== Senescence domain-containing protein (NCU06989), Neurospora crassa ==

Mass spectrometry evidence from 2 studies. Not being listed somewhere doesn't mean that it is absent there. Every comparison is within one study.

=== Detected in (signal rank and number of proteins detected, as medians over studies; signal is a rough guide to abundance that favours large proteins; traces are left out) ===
- cultured cells | rank 1400 of 3600 (1 study)
- conidia | rank 1600 of 3600 (1 study)
- mycelium | rank 1800 of 3600 (1 study)